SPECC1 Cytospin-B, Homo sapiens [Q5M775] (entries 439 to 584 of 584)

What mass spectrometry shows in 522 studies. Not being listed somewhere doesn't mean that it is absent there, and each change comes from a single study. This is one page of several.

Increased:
• 5 uM brequinar (7 days) vs DMSO, in human PaTu-8902 pancreatic cancer cells: 1.3× (n=3)
• long-term zinc treatment vs untreated, in human PC-3 prostate cancer cells: 3.2× (n=3)
• day 3 vs day 0 of neuronal induction, 2D culture, in human ReNcell neural stem cells differentiated into neurons: 1.4× (n=2)
• day 8 vs day 0 of neuronal induction, 2D culture, in human ReNcell neural stem cells differentiated into neurons: 1.7× (n=2)
• day 18 vs day 0 of neuronal induction, 2D culture, in human ReNcell neural stem cells differentiated into neurons: 1.7× (n=2)
• day 3 vs day 0 of neuronal induction, 3D culture, in human ReNcell neural stem cells differentiated into neurons: 1.7× (n=2)
• day 8 vs day 0 of neuronal induction, 3D culture, in human ReNcell neural stem cells differentiated into neurons: 1.4× (n=2)
• differentiation for 10 days vs undifferentiated, wild type, in human SH-SY5Y neuroblastoma cells: 1.7× (n=3)

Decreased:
• 22Rv1 prostate cancer cells vs benign RWPE-1 cells, both in MEM, in human 22Rv1 prostate cancer cells vs human RWPE-1 benign prostate epithelial cells: 2.2× (n=3)
• thalidomide-degrader-resistant vs parental, in human A1847 ovarian cancer cells: 1.5× (n=4)
• TGS1 knockdown vs control shRNA, in human acute myeloid leukaemia cells: 2.2× (n=3)
• SARS-CoV-2 infection vs mock, in primary human brain astrocytes cultured from healthy cortical tissue: 1.4× (n=3)
• HIV-1 and SARS-CoV-2 co-infection vs mock, in primary human brain astrocytes cultured from healthy cortical tissue: 1.6× (n=3)
• EBV infection (2 days) vs uninfected, in primary B cells isolated from human peripheral blood and cultured: 1.7× (n=3)
• prototypic OROV BeAn infection vs mock, in brain organoids derived from human induced pluripotent stem cells: 2.3× (n=3)
• novel reassortant OROV infection vs mock, in brain organoids derived from human induced pluripotent stem cells: 2.6× (n=3)
• development group (neonates and infants) vs children and adults, in brain microvessels isolated from post-mortem human cortex: 4.7× (n=10)
• cortical organoids (IDMA medium) vs undifferentiated iPSCs, in 10-week cortical organoids differentiated from human induced pluripotent stem cells vs human induced pluripotent stem cells (UCLiOO017-A-1 line): 17× (n=3)
• rosiglitazone vs solvent control, in adipocytes differentiated in culture from stromal vascular fraction cells of human subcutaneous adipose tissue: quantified only in solvent (n=7)
• MARCHF6 knockout vs non-targeting control, in human HEK293T cells: 1.4× (n=3)
• Ngn2-induced neurons (18 days) vs hiPSCs, in human hiPSC-derived Ngn2-induced neurons vs human hiPSCs: 2.3× (n=2)
• day 7 of neuronal induction vs undifferentiated iPSCs, in human iPSC-derived cells carrying doxycycline-inducible NGN2, cultured feeder-free: 4.7× (n=3)
• day 14 of neuronal induction vs undifferentiated iPSCs, in human iPSC-derived cells carrying doxycycline-inducible NGN2, cultured feeder-free: 4.2× (n=3)
• aneurysm tissue without thrombus vs control aorta, in infrarenal abdominal aorta tissue from human adults: 2.1× (n=5)
• TNFα and IL-1β stimulation (14 days) vs unstimulated, in small extracellular vesicles from the supernatant of human iPSC-derived astrocytes: 1.9× (n=5)
• day 3 of neuronal differentiation vs undifferentiated iPSCs, in human KOLF2.1J iPSCs differentiated into neurons in culture: 2.6× (n=5)
• day 7 of neuronal differentiation vs undifferentiated iPSCs, in human KOLF2.1J iPSCs differentiated into neurons in culture: 3.3× (n=5)
• day 10 of neuronal differentiation vs undifferentiated iPSCs, in human KOLF2.1J iPSCs differentiated into neurons in culture: 2× (n=5)
• day 14 of neuronal differentiation vs undifferentiated iPSCs, in human KOLF2.1J iPSCs differentiated into neurons in culture: 2.1× (n=5); this study has 2 more such comparisons
• day 3 vs day 0 of doxycycline-induced NGN3 differentiation, in human NGN3-inducible iPSC-derived neurons (NGN3m line) differentiated in culture: 2.2× (n=3)
• day 5 vs day 0 of doxycycline-induced NGN3 differentiation, in human NGN3-inducible iPSC-derived neurons (NGN3m line) differentiated in culture: quantified only in Day 0 (n=3)
• HSV-1 (MOI 1, 5 days) vs mock infection, in human iPSC-derived (KOLF2.1J) neurons differentiated for 21 days: 1.7× (n=3)
• day 4 of differentiation vs day 0 iPSCs, in human Ff-I01 iPSCs differentiated into hepatocyte-like cells in 2D culture: 1.8× (n=2)
• ATP6V1E1 knockdown vs non-targeting control, in lysosomes isolated by Lyso-IP from human K562 CRISPRi cells (total lysosomal extract): 1.8× (n=3)
• LNCaP prostate cancer cells vs benign RWPE-1 cells, both in MEM, in human LNCaP prostate cancer cells vs human RWPE-1 benign prostate epithelial cells: 1.5× (n=3)
• M2 macrophages vs monocytes, in monocyte-derived myeloid cells from healthy human blood donors vs monocytes from healthy human blood donors: 2× (n=3)
• PC3 prostate cancer cells vs benign RWPE-1 cells, both in MEM, in human PC3 prostate cancer cells vs human RWPE-1 benign prostate epithelial cells: 1.6× (n=3)
• 10 µM TBBPA vs DMSO (8 days), in in vitro differentiated human SGBS adipocytes: 2× (n=4)
• 10 µM TCBPA vs DMSO (8 days), in in vitro differentiated human SGBS adipocytes: 1.7× (n=4)
• hypoxia vs normoxia, both at pH 6.4, in human SW1222 colorectal cancer cells: 1.9× (n=3)
• Semliki Forest virus infection vs mock, in human THP-1 cells: 1.6× (n=4)

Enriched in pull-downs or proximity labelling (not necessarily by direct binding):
• HA-SARS-CoV ORF9b pull-down vs control pull-down, in anti-HA pull-downs from human A549 cells expressing HA-tagged viral proteins: 7× (n=4)
• CD9-TurboID vs cytosolic TurboID, 30 min biotin, in streptavidin pull-downs of biotinylated proteins from CD9-knockout human A549 lung epithelial cells: 12× (n=3)
• CD9-TurboID vs cytosolic TurboID, 60 min biotin, in streptavidin pull-downs of biotinylated proteins from CD9-knockout human A549 lung epithelial cells: 23× (n=3)
• CD9-TurboID vs cytosolic TurboID, 240 min biotin, in streptavidin pull-downs of biotinylated proteins from CD9-knockout human A549 lung epithelial cells: 30× (n=3)
• 3xFLAG-AMBRA1 pull-down vs 3xFLAG alone, in anti-FLAG pull-downs from human BT-12 atypical teratoid rhabdoid tumor cells: 2.2× (n=5)
• 3xFLAG-AMBRA1 pull-down vs 3xFLAG alone, both with pevonedistat, in anti-FLAG pull-downs from human BT-16 atypical teratoid rhabdoid tumor cells: 2.2× (n=5)
• 3xFLAG-AMBRA1 pull-down vs 3xFLAG alone, both with pevonedistat, in anti-FLAG pull-downs from human CHLA-266 atypical teratoid rhabdoid tumor cells: quantified only in CHLA266 AMBRA1 inhibitor (n=5)
• MyrPalm-BirA* with biotin vs non-targeted BirA*, in streptavidin pull-downs from human cells expressing MyrPalm-BirA* vs streptavidin pull-downs from human cells expressing BirA*: quantified only in MyrPalm plus biotin (n=3)
• MAGOH-Δ37 pull-down vs anti-FLAG control, in anti-FLAG pull-downs from human HEK-293 cells: 2.1× (n=3)
• TurboID-TMEM192 vs cytosolic TurboID-NES, both after starvation and replenishment, in streptavidin pull-downs of biotinylated proteins from human Flp-In T-REx 293 cells expressing TurboID fusions: 4.1× (n=3)
• RBBP5 IP vs IgG control IP, in endogenous immunoprecipitations from human HEK293T cells: quantified only in RBBP5 IP (n=3)
• MCP-BEL1-VP16x2 pull-down vs unfused MCP pull-down, in anti-FLAG pull-downs from human HEK293T cells expressing dCas9 and a CXCR4-targeting gRNA: quantified only in BEL1-VP16x2 (n=4)
• MCP-VP16x2-BEL1 pull-down vs unfused MCP pull-down, in anti-FLAG pull-downs from human HEK293T cells expressing dCas9 and a CXCR4-targeting gRNA: quantified only in VP16x2-BEL1 (n=4)
• MCP-VIRF2-ICP4-11-MLLx3 pull-down vs unfused MCP pull-down, in anti-FLAG pull-downs from human HEK293T cells expressing dCas9 and a CXCR4-targeting gRNA: quantified only in VIRF2-ICP4-MLLx3 (n=4)
• TYK2-TurboID vs TurboID-GFP-NES, both with IFN-α2 for 120 min, in streptavidin pull-downs of biotinylated proteins from human MRC-5/hTERT lung fibroblasts expressing TurboID fusions: 5.8× (n=3)
• BirA*-KRasG12V pull-down vs BirA* alone, cells on plastic dishes, in streptavidin pull-downs from a human pancreatic cell line (KP4, Suit-2 or h6c7) expressing BirA* constructs: quantified only in KRas plastic (n=3)
• MX2-TurboID fusion vs TurboID released from MX2 (T2A control), no interferon, in streptavidin pull-downs of biotinylated proteins from human U87-MG cells expressing doxycycline-induced MX2 constructs with TurboID: quantified only in MX2 -IFN (n=4)

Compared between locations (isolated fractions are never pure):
• late vs early endosomes, infected without amphotericin B, in Homo sapiens A549 cells: 1.7× lower (n=3)
• anion exchange late peak vs protein extract, in guanidine-HCl extracts of thoracic aortic aneurysm tissue from patients: 26× higher (n=4)
• heparin cation exchange peak vs protein extract, in guanidine-HCl extracts of thoracic aortic aneurysm tissue from patients: 2.4× lower (n=4)
• membrane/organelle fraction vs cytosol, resting cells, in Homo sapiens CD4+ T cells: 2.2× lower (n=3)
• fibroblasts vs iPSCs, in Homo sapiens: 1.3× lower (n=3)
• nuclear fraction vs cytoplasmic fraction, in Homo sapiens HEK293F cells: 3.1× higher (n=4)
• HepG2 cells vs PH5CH hepatocytes, in Homo sapiens: 7.4× lower (n=3)
• HT-29 cells vs iPSCs, in Homo sapiens: 2.6× lower (n=3)
• HUVECs vs iPSCs, in Homo sapiens: quantified only in iPSC (n=3)
• CD44-negative GLAST-negative oligodendrocyte-like cells vs CD44-positive GLAST-positive astrocyte-like cells, in sorted cells of the IDH1-mutant astrocytoma-derived line LGG275 after growth factor withdrawal: 2.1× lower (n=3)
• nucleus vs whole cell input, in human neural stem cells: 2.3× higher (n=4)
• nucleus vs cytosol, in human neural stem cells: 3× higher (n=4)
• RKO cells vs iPSCs, in Homo sapiens: 2× lower (n=3)
• fibroblast-like synoviocytes vs mesenchymal stromal cells, in Homo sapiens: 2.7× lower (n=5)

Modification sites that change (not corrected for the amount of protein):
• S112 phosphorylation (Q5M775): 10% serum (10 min) vs untreated, in human BT-474 cells: 45× lower (n=4)
• S112 phosphorylation (Q5M775): 10% serum (10 min) vs untreated, in human cardiac myocytes (HCM) in culture: 3.5× lower (n=4)
• S112 phosphorylation (Q5M775): 10% serum (10 min) vs untreated, in human ML-1 cells: 2.6× lower (n=4)
• S131 phosphorylation (Q5M775): CT45 siRNA vs control siRNA, untreated, in human 59M ovarian cancer cells: 1.5× higher (n=4)
• S131 phosphorylation (Q5M775): CRP-XL (10 µg/ml, 5 min) vs resting, in washed blood platelets from healthy adult volunteers: 7.3× higher (n=5)
• S131 phosphorylation (Q5M775): 10% serum (10 min) vs untreated, in human BT-474 cells: 2.8× lower (n=4)
• S131 phosphorylation (Q5M775): 10% serum (10 min) vs untreated, in human DLD-1 cells: 1.9× higher (n=4)
• S131 phosphorylation (Q5M775): differentiated adipocytes (solvent) vs preadipocytes, in differentiated human SGBS adipocytes at day 12 vs human SGBS preadipocytes: 1.5× lower (n=4)
• S131 phosphorylation (Q5M775): SCF (30 min) vs untreated, in human skin-derived mast cells cultured from skin: quantified only in SCF 30 min (n=3)
• S131 phosphorylation (Q5M775): SCF (30 min) vs untreated, in human skin-derived mast cells cultured from foreskin tissue: quantified only in SCF 30 min (n=3)
• S133 phosphorylation (Q5M775): 30 min anti-IgM stimulation vs unstimulated, both with DMSO solvent, in human BL-2 Burkitt lymphoma cells: 2.5× higher (n=2)
• S133 phosphorylation (Q5M775): 2 µM rosiglitazone vs solvent control, in differentiated human SGBS adipocytes at day 12: 2.3× lower (n=4)
• S134 phosphorylation (Q5M775): 10% serum (10 min) vs untreated, in human DLD-1 cells: 1.5× higher (n=4)
• S134 phosphorylation (Q5M775): Salmonella infection (30 min) vs uninfected, in human HCT116 cells: 2× higher (n=3)
• S216 phosphorylation (Q5M775): CRP-XL (10 µg/ml, 5 min) vs resting, in washed blood platelets from healthy adult volunteers: 1.4× lower (n=5)
• S216 phosphorylation (Q5M775): DYRK1A(WT)-SFB overexpression vs parental, in human RPE-1 retinal pigment epithelial cells: 3× higher (n=4)
• S216 phosphorylation (Q5M775): kinase-dead DYRK1A(K188R)-SFB vs wild-type DYRK1A-SFB overexpression, in human RPE-1 retinal pigment epithelial cells: 2× lower (n=4)
• S218 phosphorylation (Q5M775): vvDD-IL2 vaccinia virus infection vs mock, in human PANC-1 pancreatic carcinoma cells: 1.4× higher (n=4)
• S241 phosphorylation (Q5M775): CRP-XL (10 µg/ml, 5 min) vs resting, in washed blood platelets from healthy adult volunteers: 1.5× lower (n=5)
• S241 phosphorylation (Q5M775): DYRK1B-SFB overexpression (doxycycline, 36 h) vs DYRK1B control line, in human RPE1 epithelial cells: 1.4× lower (n=2)
• S312 phosphorylation (Q5M775): DYRK1A(WT)-SFB overexpression vs parental, in human RPE-1 retinal pigment epithelial cells: 1.5× higher (n=4)
• S312 phosphorylation (Q5M775): kinase-dead DYRK1A(K188R)-SFB vs wild-type DYRK1A-SFB overexpression, in human RPE-1 retinal pigment epithelial cells: 1.9× lower (n=4)
• S315 phosphorylation (Q5M775): CT45 siRNA vs control siRNA, carboplatin, in human 59M ovarian cancer cells: quantified only in siCtrl carboplatin (n=4)
• S315 phosphorylation (Q5M775): MRTX1257 (24 h) vs DMSO, in human MIA PaCa-2 pancreatic cancer cells: 1.3× higher (n=4)
• S315 phosphorylation (Q5M775): vvDD-IL2 vaccinia virus infection vs mock, in human PANC-1 pancreatic carcinoma cells: 1.5× lower (n=4)
• S315 phosphorylation (Q5M775): DYRK1B-SFB overexpression (doxycycline, 36 h) vs DYRK1B control line, in human RPE1 epithelial cells: 1.4× higher (n=2)
• S317 phosphorylation (Q5M775): vvDD-IL2 vaccinia virus infection vs mock, in human PANC-1 pancreatic carcinoma cells: 1.7× higher (n=4)
• S317 phosphorylation (Q5M775): DYRK1A(WT)-SFB overexpression vs parental, in human RPE-1 retinal pigment epithelial cells: 1.5× higher (n=4)
• S317 phosphorylation (Q5M775): kinase-dead DYRK1A(K188R)-SFB vs wild-type DYRK1A-SFB overexpression, in human RPE-1 retinal pigment epithelial cells: 1.6× lower (n=4)
• S425 phosphorylation (Q5M775): pancreatic tumor vs non-tumor tissue, in human pancreatic tissue: 3.4× higher (n=15)
• S55 phosphorylation (Q5M775): CRP-XL (10 µg/ml, 5 min) vs resting, in washed blood platelets from healthy adult volunteers: 1.6× lower (n=5)
• S55 phosphorylation (Q5M775): vvDD-IL2 vaccinia virus infection vs mock, in human PANC-1 pancreatic carcinoma cells: 1.5× lower (n=4)
• S55 phosphorylation (Q5M775): 10 µM ALGERNON (72 h) vs untreated, in human U251 glioblastoma cells: 1.5× lower (n=4)
• S654 phosphorylation (Q5M775): vvDD-IL2 vaccinia virus infection vs mock, in human PANC-1 pancreatic carcinoma cells: 1.4× lower (n=4)
• S810 phosphorylation (Q5M775): CRP-XL (10 µg/ml, 5 min) vs resting, in washed blood platelets from healthy adult volunteers: 1.4× lower (n=5)
• S810 phosphorylation (Q5M775): 10% serum (10 min) vs untreated, in human HaCaT cells: 310× higher (n=4)
• S810 phosphorylation (Q5M775): DYRK1B-SFB overexpression (doxycycline, 36 h) vs DYRK1B control line, in human RPE1 epithelial cells: 1.8× higher (n=2)
• S826 phosphorylation (Q5M775): 10% serum (10 min) vs untreated, in human cardiac myocytes (HCM) in culture: 2.4× lower (n=4)
• S826 phosphorylation (Q5M775): 10% serum (10 min) vs untreated, in human DLD-1 cells: 3.8× lower (n=4)
• S826 phosphorylation (Q5M775): 10% serum (10 min) vs untreated, in human ML-1 cells: 3.9× lower (n=4)
• S847 phosphorylation (Q5M775): 10% serum (10 min) vs untreated, in human BT-474 cells: 1.6× higher (n=4)
• S847 phosphorylation (Q5M775): 10% serum (10 min) vs untreated, in human DLD-1 cells: 1.6× higher (n=4)
• S847 phosphorylation (Q5M775): Salmonella infection (30 min) vs uninfected, in human HCT116 cells: 2× higher (n=3)
• S847 phosphorylation (Q5M775): USP7 inhibitor (2 h) vs untreated, in human retinal pigment epithelial cells: 1.6× higher (n=3)
• S847 phosphorylation (Q5M775): USP7 inhibitor (4 h) vs untreated, in human retinal pigment epithelial cells: 1.8× higher (n=2)
• S847 phosphorylation (Q5M775): okadaic acid vs untreated, in human retinal pigment epithelial cells: 1.5× higher (n=3)
• S847 phosphorylation (Q5M775): 10 µM ALGERNON (72 h) vs untreated, in human U251 glioblastoma cells: 1.6× higher (n=4)
• S863 phosphorylation (Q5M775): 10% serum (10 min) vs untreated, in human cardiac myocytes (HCM) in culture: 2.9× lower (n=4)
• S863 phosphorylation (Q5M775): 10% serum (10 min) vs untreated, in human HaCaT cells: 2.3× lower (n=4)
• S912 phosphorylation (Q5M775): 10% serum (10 min) vs untreated, in human cardiac myocytes (HCM) in culture: 10× higher (n=4)
• S912 phosphorylation (Q5M775): Salmonella infection (30 min) vs uninfected, in human HCT116 cells: 3.9× higher (n=3)
• S912 phosphorylation (Q5M775): Salmonella infection (2 h) vs uninfected, in human HCT116 cells: 3× higher (n=3)
• S914 phosphorylation (Q5M775): Salmonella infection (30 min) vs uninfected, in human HCT116 cells: 2.2× lower (n=3)
• S914 phosphorylation (Q5M775): Salmonella infection for 2 h vs 30 min, in human HCT116 cells: 1.5× higher (n=3)
• S914 phosphorylation (Q5M775): copanlisib plus subasumstat (24 h) vs vehicle control (24 h), in human pancreatic ductal adenocarcinoma cells: 1.5× lower (n=3)
• S914 phosphorylation (Q5M775): okadaic acid vs untreated, in human retinal pigment epithelial cells: 1.5× lower (n=3)
• S914 phosphorylation (Q5M775): DYRK1B-SFB overexpression (doxycycline, 36 h) vs DYRK1B control line, in human RPE1 epithelial cells: 1.4× lower (n=2)
• S914 phosphorylation (Q5M775): differentiated adipocytes (solvent) vs preadipocytes, in differentiated human SGBS adipocytes at day 12 vs human SGBS preadipocytes: 9× lower (n=4)
• S917 phosphorylation (Q5M775): 10% serum (10 min) vs untreated, in human DLD-1 cells: 2.2× lower (n=4)
• S946 phosphorylation (Q5M775): vvDD-IL2 vaccinia virus infection vs mock, in human PANC-1 pancreatic carcinoma cells: 1.4× higher (n=4)
• T114 phosphorylation (Q5M775): 10% serum (10 min) vs untreated, in human ML-1 cells: 1.8× lower (n=4)
• T114 phosphorylation (Q5M775): DYRK1A(WT)-SFB overexpression vs parental, in human RPE-1 retinal pigment epithelial cells: 1.5× lower (n=4)
• T114 phosphorylation (Q5M775): kinase-dead DYRK1A(K188R)-SFB vs wild-type DYRK1A-SFB overexpression, in human RPE-1 retinal pigment epithelial cells: 1.4× higher (n=4)
• T140 phosphorylation (Q5M775): CT45 siRNA vs control siRNA, untreated, in human 59M ovarian cancer cells: 3.7× higher (n=4)
• T140 phosphorylation (Q5M775): 10% serum (10 min) vs untreated, in human cardiac myocytes (HCM) in culture: 22× lower (n=4)
• T140 phosphorylation (Q5M775): 10% serum (10 min) vs untreated, in human DLD-1 cells: 2.8× lower (n=4)
• T140 phosphorylation (Q5M775): 10% serum (10 min) vs untreated, in human ML-1 cells: 14× lower (n=4)
• T140 phosphorylation (Q5M775): vvDD-IL2 vaccinia virus infection vs mock, in human PANC-1 pancreatic carcinoma cells: 1.4× higher (n=4)
• T140 phosphorylation (Q5M775): 4 days vs 0 min of differentiation, in human pluripotent stem cells differentiating into cerebral organoids: 1.6× lower (n=4)
• T142 phosphorylation (Q5M775): 10 µM ALGERNON (72 h) vs untreated, in human U251 glioblastoma cells: 1.7× higher (n=4)
• T311 phosphorylation (Q5M775): copanlisib plus subasumstat (24 h) vs vehicle control (24 h), in human pancreatic ductal adenocarcinoma cells: 2× lower (n=3)
• T809 phosphorylation (Q5M775): DYRK1A(WT)-SFB overexpression vs parental, in human RPE-1 retinal pigment epithelial cells: 2× higher (n=4)
• T809 phosphorylation (Q5M775): kinase-dead DYRK1A(K188R)-SFB vs wild-type DYRK1A-SFB overexpression, in human RPE-1 retinal pigment epithelial cells: 2.4× lower (n=4)
• T812 phosphorylation (Q5M775): kinase-dead DYRK1A(K188R)-SFB vs wild-type DYRK1A-SFB overexpression, in human RPE-1 retinal pigment epithelial cells: 1.4× lower (n=4)